Title: LPS 16:0

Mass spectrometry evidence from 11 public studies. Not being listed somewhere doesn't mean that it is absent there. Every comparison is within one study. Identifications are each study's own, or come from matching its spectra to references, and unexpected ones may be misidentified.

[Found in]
• liver (Mus musculus) — 5 studies
• cultured cells (Cryptococcus neoformans) — 1 study
• intestinal lumen (Homo sapiens) — 1 study
• blood (Homo sapiens) — 1 study
• adrenal gland (Mus musculus) — 1 study
• brown adipose tissue (Mus musculus) — 1 study
• kidney (Mus musculus) — 1 study
• small intestine (Mus musculus) — 1 study
• testis (Mus musculus) — 1 study
• epididymal adipose tissue (Mus musculus) — 1 study
• cerebral cortex (Mus musculus) — 1 study
• skeletal muscle (Mus musculus) — 1 study
• cortical neurons (Mus musculus) — 1 study
• colon (Mus musculus) — 1 study
• liver tumor (Mus musculus) — 1 study

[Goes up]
• colon of female mice; high-fat diet vs low-fat diet, in wild type: 2.3-fold (n=8)
• femoral muscle of male C57BL/6J mice; aged (112 weeks) vs young (8 weeks): 6.5-fold (n=5)

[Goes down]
• colon of female mice; Pla2g10 knockout vs wild type, both on high-fat diet: 2.3-fold (n=15)
• liver of adult male mice; chronic 10% CCl4 vs olive oil control: 1.9-fold (n=6)
• liver of adult male mice; acute 1% CCl4 vs olive oil control: 1.8-fold (n=6)
• testis of 8-10 week old male C57BL/6J mice; Fads2 knockout vs wild type: 1.7-fold (n=3)